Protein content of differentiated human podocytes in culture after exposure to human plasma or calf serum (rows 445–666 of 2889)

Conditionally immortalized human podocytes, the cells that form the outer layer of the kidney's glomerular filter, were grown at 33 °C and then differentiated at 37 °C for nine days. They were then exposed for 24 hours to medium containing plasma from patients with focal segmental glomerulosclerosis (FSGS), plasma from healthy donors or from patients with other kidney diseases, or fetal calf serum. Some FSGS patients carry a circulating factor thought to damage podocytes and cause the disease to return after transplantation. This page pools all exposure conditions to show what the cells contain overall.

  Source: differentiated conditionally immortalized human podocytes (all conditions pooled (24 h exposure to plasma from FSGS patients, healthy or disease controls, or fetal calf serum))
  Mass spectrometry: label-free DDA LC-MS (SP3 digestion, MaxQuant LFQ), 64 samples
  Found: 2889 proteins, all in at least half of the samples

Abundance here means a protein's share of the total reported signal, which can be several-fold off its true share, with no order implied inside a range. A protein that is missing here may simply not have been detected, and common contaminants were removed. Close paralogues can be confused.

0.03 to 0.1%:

| gene | name |
| --- | --- |
| ACAD9 | Complex I assembly factor ACAD9, mitochondrial |
| ACTR1A | Alpha-centractin |
| AIFM1 | Apoptosis-inducing factor 1, mitochondrial |
| AK3 | GTP:AMP phosphotransferase AK3, mitochondrial |
| ANXA11 | Annexin |
| APOL2 | Apolipoprotein L2 |
| ATAD3A | ATPase family AAA domain-containing protein 3A |
| ATP5PO | ATP synthase peripheral stalk subunit OSCP, mitochondrial |
| B4E1B2 | Serotransferrin |
| BSG | Basigin |
| CAPN1 | Calpain-1 catalytic subunit |
| CDV3 | Protein CDV3 homolog |
| CMBL | Carboxymethylenebutenolidase homolog |
| CORO1B | Coronin-1B |
| CRIP2 | Cysteine-rich protein 2 |
| CRYAB | Alpha-crystallin B chain |
| DCTN1 | Dynactin subunit 1 |
| DDB1 | DNA damage-binding protein 1 |
| DDX17 | Probable ATP-dependent RNA helicase DDX17 |
| DDX3X | ATP-dependent RNA helicase DDX3X |
| ECHS1 | Enoyl-CoA hydratase, mitochondrial |
| EHD4 | EH domain-containing protein 4 |
| EIF3A | Eukaryotic translation initiation factor 3 subunit A |
| EIF3B | Eukaryotic translation initiation factor 3 subunit B |
| EIF3L | Eukaryotic translation initiation factor 3 subunit L |
| EPB41L2 | Band 4.1-like protein 2 |
| EPS8L2 | Epidermal growth factor receptor kinase substrate 8-like protein 2 |
| ERAP1 | Endoplasmic reticulum aminopeptidase 1 |
| ERLIN2 | Erlin-2 |
| FABP5 | Fatty acid-binding protein 5 |
| FASN | Fatty acid synthase |
| FEN1 | Flap endonuclease 1 |
| FH | Fumarate hydratase, mitochondrial |
| FKBP4 | Peptidyl-prolyl cis-trans isomerase FKBP4 |
| GCN1 | Stalled ribosome sensor GCN1 |
| GSS | Glutathione synthetase |
| GSTO1 | Glutathione S-transferase omega-1 |
| HDGF | Hepatoma-derived growth factor |
| HMGA1 | High mobility group protein HMG-I/HMG-Y |
| HNRNPAB | Heterogeneous nuclear ribonucleoprotein A/B |
| HSDL2 | Hydroxysteroid dehydrogenase-like protein 2 |
| HSPA4L | Heat shock 70 kDa protein 4L |
| IPO5 | Importin-5 |
| ISG15 | Ubiquitin-like protein ISG15 |
| KARS1 | Lysine--tRNA ligase |
| LAMC1 | Laminin subunit gamma-1 |
| LAP3 | Cytosol aminopeptidase |
| LONP1 | Lon protease homolog, mitochondrial |
| LRRFIP1 | Leucine-rich repeat flightless-interacting protein 1 |
| MANF | Mesencephalic astrocyte-derived neurotrophic factor |
| MAPK1 | Mitogen-activated protein kinase 1 |
| MCM3 | DNA replication licensing factor MCM3 |
| NANS | N-acetylneuraminate-9-phosphate synthase |
| NEXN | Nexilin |
| NIBAN2 | Protein Niban 2 |
| NPEPPS | Puromycin-sensitive aminopeptidase |
| OGDH | 2-oxoglutarate dehydrogenase complex component E1 |
| PACSIN2 | Protein kinase C and casein kinase substrate in neurons protein 2 |
| PAK2 | Serine/threonine-protein kinase PAK 2 |
| PALM2AKAP2 | PALM2 and AKAP2 fusion |
| PAPSS2 | Bifunctional 3'-phosphoadenosine 5'-phosphosulfate synthase 2 |
| PARP1 | Poly [ADP-ribose] polymerase 1 |
| PDLIM7 | PDZ and LIM domain protein 7 |
| PHGDH | D-3-phosphoglycerate dehydrogenase |
| PICALM | Phosphatidylinositol-binding clathrin assembly protein |
| PML | Protein PML |
| PPP1R12A | Protein phosphatase 1 regulatory subunit 12A |
| PPP2R1A | Serine/threonine-protein phosphatase 2A 65 kDa regulatory subunit A alpha isoform |
| PRDX5 | Peroxiredoxin-5, mitochondrial |
| PRMT1 | Protein arginine N-methyltransferase 1 |
| PSMA1 | Proteasome subunit alpha type-1 |
| PSMB1 | Proteasome subunit beta type-1 |
| PSMD11 | 26S proteasome non-ATPase regulatory subunit 11 |
| PSMD12 | 26S proteasome non-ATPase regulatory subunit 12 |
| PYGB | Glycogen phosphorylase, brain form |
| QARS1 | Glutamine--tRNA ligase |
| RAB10 | Ras-related protein Rab-10 |
| RAB5C | Ras-related protein Rab-5C |
| RAP1B/RAP1BL | Ras-related protein Rap-1b |
| RDX | Radixin |
| REEP5 | Receptor expression-enhancing protein 5 |
| RPL17 | Large ribosomal subunit protein uL22 |
| RPL27 | Large ribosomal subunit protein eL27 |
| RPL30 | Large ribosomal subunit protein eL30 |
| RPS15A | Small ribosomal subunit protein uS8 |
| RPS26/RPS26P11 | Small ribosomal subunit protein eS26 |
| RUVBL2 | RuvB-like 2 |
| SEC23A | Protein transport protein Sec23A |
| SEC61B | Protein transport protein Sec61 subunit beta |
| SHMT2 | Serine hydroxymethyltransferase, mitochondrial |
| SLC25A1 | Tricarboxylate transport protein, mitochondrial |
| SLC25A5 | ADP/ATP translocase 2 |
| SOD2 | Superoxide dismutase [Mn], mitochondrial |
| SQOR | Sulfide:quinone oxidoreductase, mitochondrial |
| SRSF2 | Serine/arginine-rich splicing factor 2 |
| SSBP1 | Single-stranded DNA-binding protein, mitochondrial |
| SUB1 | Activated RNA polymerase II transcriptional coactivator p15 |
| TES | Testin |
| THBS1 | Thrombospondin-1 |
| UGGT1 | UDP-glucose:glycoprotein glucosyltransferase 1 |
| USP14 | Ubiquitin carboxyl-terminal hydrolase 14 |
| VAPA | Vesicle-associated membrane protein-associated protein A |
| VAPB | Vesicle-associated membrane protein-associated protein B/C |
| VARS1 | Valine--tRNA ligase |
| YWHAQ | 14-3-3 protein theta |

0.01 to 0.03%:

| gene | description |
| --- | --- |
| AK4 | Adenylate kinase 4, mitochondrial |
| ALCAM | CD166 antigen |
| ATP2B4 | Plasma membrane calcium-transporting ATPase 4 |
| ATP5PB | ATP synthase peripheral stalk subunit b, mitochondrial |
| ATP6V1A | V-type proton ATPase catalytic subunit A |
| CAD | Multifunctional protein CAD |
| CAPRIN1 | Caprin-1 |
| CBX3 | Chromobox protein homolog 3 |
| CDK1 | Cyclin-dependent kinase 1 |
| COX6C | Cytochrome c oxidase subunit 6C |
| CSDA | CSDA protein |
| CSDE1 | Cold shock domain-containing protein E1 |
| CTPS1 | CTP synthase 1 |
| DBNL | Drebrin-like protein |
| DDX6 | Probable ATP-dependent RNA helicase DDX6 |
| DHCR24 | Delta(24)-sterol reductase |
| EEF1D | Elongation factor 1-delta |
| EHD2 | EH domain-containing protein 2 |
| EIF3D | Eukaryotic translation initiation factor 3 subunit D |
| EIF3E | Eukaryotic translation initiation factor 3 subunit E |
| EIF3G | Eukaryotic translation initiation factor 3 subunit G |
| EIF3J | Eukaryotic translation initiation factor 3 subunit J |
| EIF5B | Eukaryotic translation initiation factor 5B |
| EPHX1 | Epoxide hydrolase 1 |
| EPPK1 | Epiplakin |
| ERO1A | ERO1-like protein alpha |
| ETF1 | Eukaryotic peptide chain release factor subunit 1 |
| FBL | rRNA 2'-O-methyltransferase fibrillarin |
| FERMT2 | Fermitin family homolog 2 |
| FUBP1 | Far upstream element-binding protein 1 |
| GART | Trifunctional purine biosynthetic protein adenosine-3 |
| GGH | Gamma-glutamyl hydrolase |
| GGT1/GGT3P/GGT2P | Glutathione hydrolase 1 proenzyme |
| GMPS | GMP synthase [glutamine-hydrolyzing] |
| GNG12 | Guanine nucleotide-binding protein G(I)/G(S)/G(O) subunit gamma-12 |
| GSR | Glutathione reductase, mitochondrial |
| H2AZ2/H2AZ1 | Histone H2A.V |
| HARS1 | Histidine--tRNA ligase, cytoplasmic |
| HMGB2 | High mobility group protein B2 |
| HNRNPDL | Heterogeneous nuclear ribonucleoprotein D-like |
| HNRNPF | Heterogeneous nuclear ribonucleoprotein F |
| HSD17B10 | 3-hydroxyacyl-CoA dehydrogenase type-2 |
| HSD17B12 | Very-long-chain 3-oxoacyl-CoA reductase |
| IARS1 | Isoleucine--tRNA ligase, cytoplasmic |
| ICAM1 | Intercellular adhesion molecule 1 |
| ILK | Scaffold protein ILK |
| KNS2 | Kinesin light chain 1 |
| KPNA2 | Importin subunit alpha-1 |
| LARS1 | Leucine--tRNA ligase, cytoplasmic |
| LPP | Lipoma-preferred partner |
| LRPAP1 | Alpha-2-macroglobulin receptor-associated protein |
| MACF1 | Microtubule actin crosslinking factor 1 |
| MCM2 | DNA replication licensing factor MCM2 |
| MCM6 | DNA replication licensing factor MCM6 |
| MEMO1 | Protein MEMO1 |
| MYLK | Myosin light chain kinase, smooth muscle |
| NHERF1 | Na(+)/H(+) exchange regulatory cofactor NHE-RF1 |
| NNT | NAD(P) transhydrogenase, mitochondrial |
| NOP58 | Nucleolar protein 58 |
| NSF | Vesicle-fusing ATPase |
| NUMA1 | Nuclear mitotic apparatus protein 1 |
| NXN | Nucleoredoxin |
| PABPC4 | Polyadenylate-binding protein 4 |
| PAFAH1B1 | Platelet-activating factor acetylhydrolase IB subunit beta |
| PCYOX1 | Prenylcysteine oxidase 1 |
| PDHA1 | Pyruvate dehydrogenase E1 component subunit alpha, somatic form, mitochondrial |
| PDLIM5 | PDZ and LIM domain protein 5 |
| PHB1 | Prohibitin 1 |
| PSAT1 | Phosphoserine aminotransferase |
| PSMA3 | Proteasome subunit alpha type-3 |
| PSMA4 | Proteasome subunit alpha type-4 |
| PSMB7 | Proteasome subunit beta type-7 |
| PSMC1 | 26S proteasome regulatory subunit 4 |
| PSMC6 | 26S proteasome regulatory subunit 10B |
| PSMD4 | 26S proteasome non-ATPase regulatory subunit 4 |
| PSMD6 | 26S proteasome non-ATPase regulatory subunit 6 |
| PSME2 | Proteasome activator complex subunit 2 |
| PTBP1 | Polypyrimidine tract-binding protein 1 |
| RAB14 | Ras-related protein Rab-14 |
| RANBP1 | Ran-specific GTPase-activating protein |
| RANGAP1 | Ran GTPase-activating protein 1 |
| RHOA | Transforming protein RhoA |
| RPL21 | Large ribosomal subunit protein eL21 |
| RPL36 | Large ribosomal subunit protein eL36 |
| RPS10/RPS10P5 | Small ribosomal subunit protein eS10 |
| RPS12 | Small ribosomal subunit protein eS12 |
| RPS13 | Small ribosomal subunit protein uS15 |
| RUVBL1 | RuvB-like 1 |
| S100A11 | Protein S100-A11 |
| SARNP | SAP domain-containing ribonucleoprotein |
| SCP2 | Sterol carrier protein 2 |
| SF3A1 | Splicing factor 3A subunit 1 |
| SF3B2 | Splicing factor 3B subunit 2 |
| SNRPA | U1 small nuclear ribonucleoprotein A |
| SNRPD3 | Small nuclear ribonucleoprotein Sm D3 |
| SRP14 | Signal recognition particle 14 kDa protein |
| SRSF6 | Serine/arginine-rich splicing factor 6 |
| SSRP1 | FACT complex subunit SSRP1 |
| SUCLG2 | Succinate--CoA ligase [GDP-forming] subunit beta, mitochondrial |
| SVIL | Supervillin |
| TCOF1 | Treacle protein |
| TJP2 | Tight junction protein 2 |
| TMED10 | Transmembrane emp24 domain-containing protein 10 |
| TMX1 | Thioredoxin-related transmembrane protein 1 |
| TOP1 | DNA topoisomerase 1 |
| TP53I3 | Quinone oxidoreductase PIG3 |
| TPM4 | Tropomyosin alpha-4 chain |
| TSPO | Translocator protein |
| TWF1 | Twinfilin-1 |
| UAP1 | UDP-N-acetylhexosamine pyrophosphorylase |
| UBA6 | Ubiquitin-like modifier-activating enzyme 6 |
| UGDH | UDP-glucose 6-dehydrogenase |
| UGP2 | UTP--glucose-1-phosphate uridylyltransferase |
| UQCRC2 | Cytochrome b-c1 complex subunit 2, mitochondrial |
| USO1 | General vesicular transport factor p115 |
| VASP | Vasodilator-stimulated phosphoprotein |
| VPS26A | Vacuolar protein sorting-associated protein 26A |